Proteins released into culture medium by mouse gonadal white adipocytes after high-fat diet [1-214 of 6857]

Adipocytes were floated from digested gonadal white adipose tissue of control mice fed a 60% fat diet for 16 weeks. They were incubated in culture medium for about a day, and the cleared medium was analysed by label-free proteomics. This medium, or secretome, is what the study used to test how fat-cell products influence adipose tissue macrophages.

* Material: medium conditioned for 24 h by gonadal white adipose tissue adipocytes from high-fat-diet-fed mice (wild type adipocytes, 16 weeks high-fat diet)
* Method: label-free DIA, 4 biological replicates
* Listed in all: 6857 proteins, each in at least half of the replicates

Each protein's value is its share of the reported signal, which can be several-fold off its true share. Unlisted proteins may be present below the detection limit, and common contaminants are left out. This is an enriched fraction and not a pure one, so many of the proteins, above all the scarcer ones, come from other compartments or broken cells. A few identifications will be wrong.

Fabp4 (Fatty acid-binding protein, adipocyte): 7.1%, known location: cytoplasm and nucleus; Ca3 (Carbonic anhydrase 3): 2.4%, known location: cytoplasm; Psap (Prosaposin): 2.2%, known location: secreted and lysosome; Vim (Vimentin): 2.1%, known location: cytoplasm and cytoskeleton; H2bc9 (Histone H2B type 1-H): 1.6%, known location: nucleus and chromosome; Cavin1 (Caveolae-associated protein 1): 1.5%, known location: membrane and caveola; Actb (Actin, cytoplasmic 1): 1.3%, known location: cytoplasm and cytoskeleton; Ahnak (AHNAK nucleoprotein): 1.2%; H2ac4 (Histone H2A type 1-B): 1.2%, known location: nucleus and chromosome; Pfn1 (Profilin-1): 1.1%, known location: cytoplasm and cytoskeleton; H4c1 (Histone H4): 1.1%, known location: nucleus and chromosome; Ywhae (14-3-3 protein epsilon): 0.98%, known location: nucleus and cytoplasm; Prdx1 (Peroxiredoxin-1): 0.97%, known location: cytoplasm; H3c1 (Histone H3.1): 0.97%, known location: nucleus and chromosome; Lcp1 (Plastin-2): 0.92%, known location: cytoplasm and cytoskeleton; Ldha (L-lactate dehydrogenase A chain): 0.78%, known location: cytoplasm; Ipo9 (Importin-9): 0.77%, known location: cytoplasm and nucleus; Ppia (Peptidyl-prolyl cis-trans isomerase A): 0.75%, known location: cytoplasm and secreted; H2ax (Histone H2AX): 0.72%, known location: nucleus and chromosome; Fabp5 (Fatty acid-binding protein 5): 0.7%, known location: cytoplasm and nucleus; Cav1 (Caveolin-1): 0.61%, known location: Golgi and cell membrane; S100a6 (Protein S100-A6): 0.56%, known location: nucleus and cytoplasm; Lgals3 (Galectin-3): 0.55%, known location: cytoplasm and nucleus.
Hspa5 (Endoplasmic reticulum chaperone BiP): 0.52%, known location: endoplasmic reticulum and melanosome; Rps27a (Ubiquitin-ribosomal protein eS31 fusion protein): 0.51%, known location: cytoplasm and nucleus; Ctsd (Cathepsin D): 0.5%, known location: lysosome and melanosome; Rtn4 (Reticulon-4): 0.48%, known location: endoplasmic reticulum and cell membrane; Acsl1 (Long-chain-fatty-acid--CoA ligase 1): 0.42%, known location: mitochondrion and peroxisome; Ywhaz (14-3-3 protein zeta/delta): 0.41%, known location: cytoplasm and melanosome; Ctsb (Cathepsin B): 0.4%, known location: lysosome and melanosome; Aoc3 (Amine oxidase [copper-containing] 3): 0.39%, known location: cell membrane; Gpnmb (Transmembrane glycoprotein NMB): 0.38%, known location: cell membrane and melanosome membrane; Tagln2 (Transgelin-2): 0.38%; Ywhag (14-3-3 protein gamma): 0.37%, known location: cytoplasm and cytosol; Mdh2 (Malate dehydrogenase, mitochondrial): 0.36%, known location: mitochondrion; Nme1 (Nucleoside diphosphate kinase A): 0.36%, known location: cytoplasm and nucleus; Dbi (Acyl-CoA-binding protein): 0.34%, known location: endoplasmic reticulum and Golgi; Lgals1 (Galectin-1): 0.34%, known location: secreted and extracellular space; Actg2 (Actin, gamma-enteric smooth muscle): 0.34%, known location: cytoplasm and cytoskeleton; Pkm (Pyruvate kinase PKM): 0.33%, known location: cytoplasm and nucleus; Hspa8 (Heat shock cognate 71 kDa protein): 0.33%, known location: cytoplasm and melanosome; Calm3 (Calmodulin-3): 0.33%, known location: cytoplasm and cytoskeleton; S100a11 (Protein S100-A11): 0.33%, known location: cytoplasm and nucleus; Hsp90ab1 (Heat shock protein HSP 90-beta): 0.32%, known location: cytoplasm and melanosome; Npc2 (NPC intracellular cholesterol transporter 2): 0.32%, known location: secreted and endoplasmic reticulum; Akr1e2 (1,5-anhydro-D-fructose reductase): 0.32%, known location: cytoplasm.
Anxa2 (Annexin A2): 0.31%, known location: secreted and extracellular space; Eef1a1 (Elongation factor 1-alpha 1): 0.3%, known location: cytoplasm and nucleus; Cd36 (Platelet glycoprotein 4): 0.3%, known location: cell membrane and apical cell membrane; Aldoa (Fructose-bisphosphate aldolase A): 0.29%, known location: cytoplasm and myofibril; Pgd (6-phosphogluconate dehydrogenase, decarboxylating): 0.29%, known location: cytoplasm; Grn (Progranulin): 0.28%, known location: secreted and lysosome; Cotl1 (Coactosin-like protein): 0.27%, known location: cytoplasm and cytoskeleton; Txn (Thioredoxin): 0.27%, known location: nucleus and cytoplasm; Gpd1 (Glycerol-3-phosphate dehydrogenase [NAD(+)], cytoplasmic): 0.26%, known location: cytoplasm; Tkt (Transketolase): 0.25%; Sod1 (Superoxide dismutase [Cu-Zn]): 0.25%, known location: cytoplasm and nucleus; Mdh1 (Malate dehydrogenase, cytoplasmic): 0.25%, known location: cytoplasm and cytosol; Anxa5 (Annexin A5): 0.24%; Tuba1c (Tubulin alpha-1C chain): 0.23%, known location: cytoplasm and cytoskeleton; Xdh (Xanthine dehydrogenase/oxidase): 0.23%, known location: cytoplasm and peroxisome; Ctss (Cathepsin S): 0.23%, known location: lysosome and secreted; Atp5f1a (ATP synthase F(1) complex subunit alpha, mitochondrial): 0.23%, known location: mitochondrion and cell membrane; Ftl1 (Ferritin light chain 1): 0.23%, known location: cytoplasm and cytoplasmic vesicle; Arhgdia (Rho GDP-dissociation inhibitor 1): 0.22%, known location: cytoplasm; Pgam1 (Phosphoglycerate mutase 1): 0.22%; Capg (Macrophage-capping protein): 0.22%, known location: nucleus and cytoplasm; Anxa1 (Annexin A1): 0.22%, known location: nucleus and cytoplasm; Cstb (Cystatin-B): 0.21%, known location: cytoplasm.
Actn4 (Alpha-actinin-4): 0.21%, known location: nucleus and cytoplasm; Taldo1 (Transaldolase): 0.2%, known location: nucleus and cytoplasm; Cycs (Cytochrome c, somatic): 0.2%, known location: mitochondrion; Lmna (Prelamin-A/C): 0.2%, known location: nucleus and nucleoplasm; Cfl1 (Cofilin-1): 0.2%, known location: nucleus and cytoplasm; Asb6 (Ankyrin repeat and SOCS box protein 6): 0.2%, known location: cytoplasm; Rtn3 (Reticulon-3): 0.2%, known location: endoplasmic reticulum and Golgi; Gsn (Gelsolin): 0.2%, known location: cytoplasm and cytoskeleton; Gstm1 (Glutathione S-transferase Mu 1): 0.19%, known location: cytoplasm; Pdia3 (Protein disulfide-isomerase A3): 0.19%, known location: endoplasmic reticulum and melanosome; Mgll (Monoglyceride lipase): 0.19%, known location: cytoplasm and cytosol; B2m (Beta-2-microglobulin): 0.19%, known location: secreted; Col6a2 (Collagen alpha-2(VI) chain): 0.19%, known location: secreted and extracellular space; Lamc1 (Laminin subunit gamma-1): 0.19%, known location: secreted and extracellular space; Sh3bgrl3 (SH3 domain-binding glutamic acid-rich-like protein 3): 0.18%, known location: cytoplasm and cytosol; Ehd2 (EH domain-containing protein 2): 0.18%, known location: cell membrane and membrane; Flna (Filamin-A): 0.18%, known location: cytoplasm and cell cortex; Col6a1 (Collagen alpha-1(VI) chain): 0.18%, known location: secreted and extracellular space; Fbn1 (Fibrillin-1): 0.18%, known location: secreted and extracellular space; Cyb5a (Cytochrome b5): 0.18%, known location: endoplasmic reticulum and microsome membrane; Calr (Calreticulin): 0.18%, known location: endoplasmic reticulum and cytoplasm; H1-2 (Histone H1.2): 0.17%, known location: nucleus and chromosome; Gapdh (Glyceraldehyde-3-phosphate dehydrogenase): 0.17%, known location: cytoplasm and cytosol.
Nid1 (Nidogen-1): 0.17%, known location: secreted and extracellular space; Vcp (Transitional endoplasmic reticulum ATPase): 0.17%, known location: cytoplasm and cytosol; Lyz2 (Lysozyme C-2): 0.16%, known location: secreted; Sncg (Gamma-synuclein): 0.16%, known location: cytoplasm and perinuclear region; Cavin2 (Caveolae-associated protein 2): 0.16%, known location: cytoplasm and cytosol; Cyb5b (Cytochrome b5 type B): 0.16%, known location: mitochondrion; Gdi2 (Rab GDP dissociation inhibitor beta): 0.16%, known location: cytoplasm and membrane; Hnrnpa2b1 (Heterogeneous nuclear ribonucleoproteins A2/B1): 0.16%, known location: nucleus and nucleoplasm; Ywhab (14-3-3 protein beta/alpha): 0.15%, known location: cytoplasm and melanosome; Me1 (NADP-dependent malic enzyme): 0.15%, known location: cytoplasm; Mif (Macrophage migration inhibitory factor): 0.15%, known location: secreted and cytoplasm; Eno1 (Alpha-enolase): 0.15%, known location: cytoplasm and cell membrane; S100a10 (Protein S100-A10): 0.14%; Ywhaq (14-3-3 protein theta): 0.14%, known location: cytoplasm; Mcam (Cell surface glycoprotein MUC18): 0.14%, known location: membrane; Anxa6 (Annexin A6): 0.14%, known location: cytoplasm and melanosome; Lamb2 (Laminin subunit beta-2): 0.14%, known location: secreted and extracellular space; Mgst1 (Microsomal glutathione S-transferase 1): 0.14%, known location: endoplasmic reticulum and mitochondrion; Vcl (Vinculin): 0.14%, known location: cell membrane and cell junction; Msn (Moesin): 0.14%, known location: cell membrane and cytoplasm; Akr1a1 (Aldo-keto reductase family 1 member A1): 0.14%, known location: cytoplasm and cytosol; Fkbp1a (Peptidyl-prolyl cis-trans isomerase FKBP1A): 0.14%, known location: cytoplasm and cytosol; Idh1 (Isocitrate dehydrogenase [NADP] cytoplasmic): 0.13%, known location: cytoplasm and cytosol.
Tubb5 (Tubulin beta-5 chain): 0.13%, known location: cytoplasm and cytoskeleton; Scp2 (Sterol carrier protein 2): 0.13%, known location: cytoplasm and peroxisome; Myl6 (Myosin light polypeptide 6): 0.13%; Tpt1 (Translationally-controlled tumor protein): 0.13%, known location: cytoplasm; Pgk1 (Phosphoglycerate kinase 1): 0.12%, known location: cytoplasm and cytosol; Sfn (14-3-3 protein sigma): 0.12%, known location: cytoplasm and nucleus; Atp5f1b (ATP synthase F(1) complex catalytic subunit beta, mitochondrial): 0.12%, known location: mitochondrion; Prdx4 (Peroxiredoxin-4): 0.12%, known location: cytoplasm and endoplasmic reticulum; Cxcl2 (C-X-C motif chemokine 2): 0.12%, known location: secreted; Sh3bgrl (Adapter Sh3bgrl): 0.12%, known location: cytoplasm and cytosol; Ywhah (14-3-3 protein eta): 0.12%, known location: cytoplasm; Reep5 (Receptor expression-enhancing protein 5): 0.12%, known location: endoplasmic reticulum and sarcoplasmic reticulum membrane; Akr1b1 (Aldo-keto reductase family 1 member B1): 0.12%, known location: cytoplasm; S100a4 (Protein S100-A4): 0.12%, known location: secreted and nucleus; Col6a3 (Collagen alpha-3(VI) chain): 0.12%; Ak2 (Adenylate kinase 2, mitochondrial): 0.12%, known location: mitochondrion; Hadh (Hydroxyacyl-coenzyme A dehydrogenase, mitochondrial): 0.11%, known location: mitochondrion and nucleus; Cndp2 (Cytosolic non-specific dipeptidase): 0.11%, known location: cytoplasm; Vat1 (Synaptic vesicle membrane protein VAT-1 homolog): 0.11%, known location: cytoplasm and mitochondrion; Hebp1 (Heme-binding protein 1): 0.11%, known location: cytoplasm; Ckb (Creatine kinase B-type): 0.11%, known location: cytoplasm and cytosol; Cltc (Clathrin heavy chain 1): 0.11%, known location: cytoplasmic vesicle membrane and membrane; Gpi (Glucose-6-phosphate isomerase): 0.11%, known location: cytoplasm and secreted.
Acsl6 (Long-chain-fatty-acid--CoA ligase 6): 0.11%, known location: mitochondrion and peroxisome; Prdx2 (Peroxiredoxin-2): 0.11%, known location: cytoplasm; Sptan1 (Spectrin alpha chain, non-erythrocytic 1): 0.11%, known location: cytoplasm and cytoskeleton; Adgb (Androglobin): 0.11%, known location: cell projection and cilium; Iqgap1 (Ras GTPase-activating-like protein IQGAP1): 0.1%, known location: cell membrane and nucleus; Pebp1 (Phosphatidylethanolamine-binding protein 1): 0.1%, known location: cytoplasm; Ahnak2 (AHNAK nucleoprotein 2): 0.1%; Fth1 (Ferritin heavy chain): 0.1%, known location: cytoplasm and cytoplasmic vesicle; Lama2 (Laminin subunit alpha-2): 0.1%, known location: secreted and extracellular space; Vwa5a (von Willebrand factor A domain-containing protein 5A): 0.1%; Nme2 (Nucleoside diphosphate kinase B): 0.1%, known location: cytoplasm and cell projection; Cap1 (Adenylyl cyclase-associated protein 1): 0.1%, known location: cell membrane; Cxcl1 (Growth-regulated alpha protein): 0.099%, known location: secreted; Cat (Catalase): 0.099%, known location: peroxisome; Plin1 (Perilipin-1): 0.099%, known location: endoplasmic reticulum and lipid droplet; Pdia6 (Protein disulfide-isomerase A6): 0.098%, known location: endoplasmic reticulum and cell membrane; 4931406C07Rik (RIKEN cDNA 4931406C07 gene): 0.097%; Cavin3 (Caveolae-associated protein 3): 0.096%, known location: cytoplasm and cytosol; Trap1 (Heat shock protein 75 kDa, mitochondrial): 0.096%, known location: mitochondrion; Park7 (Parkinson disease protein 7 homolog): 0.094%, known location: cell membrane and cytoplasm; Rab35 (Ras-related protein Rab-35): 0.094%, known location: cell membrane and membrane; Hnrnpa1 (Heterogeneous nuclear ribonucleoprotein A1): 0.09%, known location: nucleus and cytoplasm; Eef2 (Elongation factor 2): 0.09%, known location: cytoplasm and nucleus.
Ctsl (Procathepsin L): 0.089%, known location: lysosome and apical cell membrane; Prdx6 (Peroxiredoxin-6): 0.089%, known location: cytoplasm and lysosome; Fasn (Fatty acid synthase): 0.088%, known location: cytoplasm and melanosome; Echdc1 (Ethylmalonyl-CoA decarboxylase): 0.088%, known location: cytoplasm and cytosol; Rpl12 (Large ribosomal subunit protein uL11): 0.088%, known location: cytoplasm; Wdr1 (WD repeat-containing protein 1): 0.087%, known location: cytoplasm and cytoskeleton; Ctsz (Cathepsin Z): 0.087%, known location: lysosome; Eif5a (Eukaryotic translation initiation factor 5A-1): 0.087%, known location: cytoplasm and nucleus; Myh9 (Myosin-9): 0.086%, known location: cytoplasm and cytoskeleton; Tgm2 (Protein-glutamine gamma-glutamyltransferase 2): 0.086%, known location: cytoplasm and cytosol; Sptbn1 (Spectrin beta chain, non-erythrocytic 1): 0.086%, known location: cytoplasm and cytoskeleton; Atad2b (ATPase family, AAA domain containing 2B): 0.085%; Capza2 (F-actin-capping protein subunit alpha-2): 0.084%; Cs (Citrate synthase, mitochondrial): 0.084%, known location: mitochondrion; Ces1d (Carboxylesterase 1D): 0.084%, known location: endoplasmic reticulum and cytoplasm; Tln1 (Talin-1): 0.083%, known location: cell projection and ruffle membrane; P4hb (Protein disulfide-isomerase): 0.083%, known location: endoplasmic reticulum and melanosome; Ube2n (Ubiquitin-conjugating enzyme E2 N): 0.082%, known location: nucleus and cytoplasm; Atp6v1a (V-type proton ATPase catalytic subunit A): 0.08%, known location: cytoplasm and cytosol; Eef1d (Elongation factor 1-delta): 0.079%, known location: nucleus; Fkbp2 (Peptidyl-prolyl cis-trans isomerase FKBP2): 0.078%, known location: endoplasmic reticulum; Rps3 (Small ribosomal subunit protein uS3): 0.078%, known location: cytoplasm and nucleus; Rplp2 (Large ribosomal subunit protein P2): 0.077%.
Eci1 (Enoyl-CoA delta isomerase 1, mitochondrial): 0.076%, known location: mitochondrion; Lum (Lumican): 0.076%, known location: secreted and extracellular space; Pltp (Phospholipid transfer protein): 0.076%, known location: secreted and nucleus; Sparc (SPARC): 0.075%, known location: secreted and extracellular space; Tpm3 (Tropomyosin alpha-3 chain): 0.075%, known location: cytoplasm and cytoskeleton; Actr3 (Actin-related protein 3): 0.074%, known location: cytoplasm and cytoskeleton; Gsto1 (Glutathione S-transferase omega-1): 0.073%, known location: cytoplasm and cytosol; Hsp90aa1 (Heat shock protein HSP 90-alpha): 0.073%, known location: nucleus and cytoplasm; Lamb1 (Laminin subunit beta-1): 0.073%, known location: secreted and extracellular space; Gda (Guanine deaminase): 0.073%; Hmox1 (Heme oxygenase 1): 0.073%, known location: endoplasmic reticulum; Rhoa (Transforming protein RhoA): 0.072%, known location: cell membrane and cytoplasm; Cox6b1 (Cytochrome c oxidase subunit 6B1): 0.072%, known location: mitochondrion; Pc (Pyruvate carboxylase, mitochondrial): 0.071%, known location: mitochondrion; Atp6v1b2 (V-type proton ATPase subunit B, brain isoform): 0.071%, known location: apical cell membrane and melanosome; Cd99 (CD99 antigen): 0.07%, known location: membrane; Anxa3 (Annexin A3): 0.069%; Psma1 (Proteasome subunit alpha type-1): 0.069%, known location: cytoplasm and nucleus; Vps26a (Vacuolar protein sorting-associated protein 26A): 0.069%, known location: cytoplasm and endosome membrane; Slc25a5 (ADP/ATP translocase 2): 0.069%, known location: mitochondrion and membrane; Psmb2 (Proteasome subunit beta type-2): 0.069%, known location: cytoplasm and nucleus; Blvrb (Flavin reductase (NADPH)): 0.068%, known location: cytoplasm; Dlat (Dihydrolipoyllysine-residue acetyltransferase component of pyruvate dehydrogenase complex, mitochondrial): 0.068%, known location: mitochondrion.
Psma7 (Proteasome subunit alpha type-7): 0.068%, known location: cytoplasm and nucleus; Fam98a (Protein FAM98A): 0.068%; Lama4 (Laminin subunit alpha-4): 0.068%, known location: secreted and extracellular space; Actn1 (Alpha-actinin-1): 0.068%, known location: cytoplasm and cytoskeleton; Kpna4 (Importin subunit alpha-3): 0.067%, known location: cytoplasm and nucleus; Coro1c (Coronin-1C): 0.067%, known location: cell membrane and cell projection; Acadl (Long-chain specific acyl-CoA dehydrogenase, mitochondrial): 0.067%, known location: mitochondrion.

Most of the top proteins are intracellular: Fabp4, Ca3, Vim, Actb, histones, 14-3-3 proteins and Ldha. This suggests that much of what reaches the medium comes from leakage or death of fragile lipid-laden cells rather than from classical secretion. Fabp4, which adipocytes are known to release, leads the list.